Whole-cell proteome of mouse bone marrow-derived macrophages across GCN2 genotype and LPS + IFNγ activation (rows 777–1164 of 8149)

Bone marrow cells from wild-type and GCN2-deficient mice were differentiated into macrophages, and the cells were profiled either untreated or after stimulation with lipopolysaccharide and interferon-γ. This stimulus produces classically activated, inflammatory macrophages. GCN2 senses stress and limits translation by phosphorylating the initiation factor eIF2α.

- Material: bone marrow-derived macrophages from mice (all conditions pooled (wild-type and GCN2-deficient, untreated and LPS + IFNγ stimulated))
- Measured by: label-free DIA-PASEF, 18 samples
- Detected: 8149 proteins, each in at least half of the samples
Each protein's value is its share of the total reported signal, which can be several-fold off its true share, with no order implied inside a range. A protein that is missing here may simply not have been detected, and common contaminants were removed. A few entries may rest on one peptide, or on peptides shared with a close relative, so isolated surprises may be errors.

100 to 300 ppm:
- 9930111J21Rik1
- Aacs
- Aars1
- Abi2
- Acadl
- Acly
- Acp2
- Acsl1
- Actn1
- Actr1a
- Adam17
- Adgre1
- Adk
- Adrm1
- Adss1
- Afm
- Ahcyl2
- Ahnak2
- Aifm1
- Aimp1
- Akr1b10
- Aldoc
- Amdhd2
- Anp32e
- Anxa11
- Ap1m1
- Ap2a1
- Ap2a2
- Ap3d1
- Ap3s1
- Apbb1ip
- Apex1
- Arap1
- Arf6
- Arhgef7
- Arl8b
- Arsb
- Asl
- Asns
- Atg7
- Atl3
- Atp2a2
- Atp2a3
- Atp5mk
- Atp5pb
- Atp6v0a1
- Atp6v0c
- Bin2
- Brk1
- Brox
- Brpf1
- Bub3
- Ca13
- Calu
- Cand1
- Caprin1
- Casp3
- Cd47
- Cd48
- Cd74
- Cd84
- Cd9
- Celf2
- Cfb
- Cluh
- Cnpy2
- Colgalt1
- Commd2
- Cox5b
- Cpne2
- Crk
- Cse1l
- Csk
- Csl
- Csrp1
- Cst3
- Cul5
- Cyba
- Ddb1
- Ddx1
- Ddx17
- Ddx6
- Dek
- Dhrs1
- Dhx9
- Dipk1a
- Dnaja2
- Dnajb11
- Dnm1l
- Dnpep
- Dpy30
- Dynll2
- Ear6
- Echs1
- Eea1
- Eif1a
- Eif3a
- Eif3b
- Eif3c
- Eif3e
- Eif3j1/Eif3j2
- Eif3k
- Eif3l
- Eif4e
- Elmo1
- Elob
- Epb41l2
- Eprs1
- Eps15
- Erap1
- Fam107b
- Fam162a
- Farsa
- Fcgr2
- Fcgr3
- Fhl3
- Fkbp1a
- Fkbp3
- Flii
- Flnc
- Fmnl1
- Folr2
- Frrs1
- Fubp1
- Fyb1
- G3bp1
- Galk1
- Galk2
- Gars1
- Gart
- Gbp5
- Gcn1
- Glg1
- Glo1
- Glrx
- Gls
- Gm43738
- Gm4951
- Gmfg
- Gmip
- Gng5
- Gopc
- Gpd1l
- Grb2
- Gsdmd
- Gspt1
- H2ac21
- H6pd
- Hck
- Hdac2
- Hdlbp
- Hgsnat
- Hk2
- Hmga1
- Hmox2
- Hnrnpab
- Hps4
- Hpse
- Hsd17b11
- Hsd17b4
- Hspa4
- Hspa4l
- Hsph1
- Iah1
- Ide
- Idh2
- Ifi205a
- Ifi211
- Ifit1
- Ifitm3
- Iigp1
- Inpp5d
- Ipo9
- Iqgap2
- Ireb2
- Irf5
- Irgm1
- Isoc2a
- Isyna1
- Itga5
- Kcnab2
- Klc1
- Kntc1
- Kpna3
- Kpna4
- Lbr
- Lcp2
- Ldhb
- Lipt2
- Lmnb2
- Lonp1
- Lrpap1
- Lsm3
- Lta4h
- Lum
- Lxn
- Man2b1
- Man2b2
- Mapk14
- Mapre1
- Marcks
- Mars1
- Mat2a
- Mat2b
- Mcm3
- Mesd
- Mlec
- Mob1a
- Mpdu1
- Mpo
- Msr1
- Mtch2
- Mthfd1l
- Mtmr10
- Mybbp1a
- Mydgf
- Myo1e
- Myo1g
- Naga
- Nagk
- Naglu
- Naxe
- Ncf1
- Ncor1
- Ndufb11
- Npepps
- Nrip2
- Nsmce4a
- Numa1
- Nup93
- Nutf2
- Oasl2
- Otub1
- Oxsr1
- P2rx4
- Pafah1b2
- Pafah1b3
- Pard3
- Parp1
- Paxbp1
- Pck2
- Pdhb
- Pds5a
- Pdxk
- Pfdn2
- Pfkl
- Pgap2
- Pgm1
- Pgrmc1
- Pkn1
- Pla2g4a
- Plac8
- Plbd2
- Plcg2
- Plpbp
- Plxnb2
- Pold1
- Ppp1ca
- Ppp1cc
- Ppp1r18
- Ppp3ca
- Ppp3cb
- Prdx3
- Prdx4
- Prkacb
- Prpf19
- Prps1
- Psmb7
- Psmb8
- Psmc1
- Psmc4
- Psmc5
- Psmd1
- Psmd13
- Psmd2
- Psmd3
- Psmd4
- Psmd5
- Psmd6
- Psmd7
- Psmd8
- Psmd9
- Ptbp3
- Ptgr1
- Ptgs2
- Ptk2b
- Pygb
- Pyhin1
- Q91V76, Ester hydrolase C11orf54 homolog
- Qars1
- Rab18
- Rab2b
- Rad23a
- Rad23b
- Rap2b
- Rbbp4
- Rbmx
- Rcc1
- Rgl3
- Rpl21
- Rps17
- Rps24
- Rps29
- Ruvbl2
- Sae1
- Safb2
- Sap18
- Sarnp
- Sdha
- Sec11a
- Sec61b
- Selenbp1
- Septin7
- Septin9
- Serpinb8
- Serpinf1
- Sf3a3
- Sf3b2
- Sgta
- Sh3glb1
- Siglec1
- Sirpa
- Skap2
- Skp1
- Slc37a2
- Slc6a6
- Slfn5
- Smarca5
- Smpdl3a
- Snrpb/Snrpn
- Snrpe
- Snx12
- Snx9
- Sord
- Sp100
- Spr
- Sptbn1
- Sri
- Srsf2
- Ssr4
- Stab1
- Stk24
- Stom
- Sts
- Stx12
- Stx4
- Suclg1
- Swap70
- Syk
- Syngr1
- Synm
- Taf6
- Taok3
- Tbca
- Tcea1
- Tecr
- Timm13
- Tlr13
- Tm9sf2
- Tm9sf3
- Tmed5
- Tmem106a
- Tmx1
- Tmx3
- Tns3
- Top1
- Tpm2
- Trappc3
- Tsn
- Tubb6
- Txndc12
- Ube2k
- Ube2m
- Ubxn1
- Ufd1
- Uqcrc1
- Uqcrq
- Usp9x
- Vapa
- Vapb
- Vasp
- Vav1
- Vnn1
- Vps29
- Was
- Xpo1
- Yars1
- Ybx1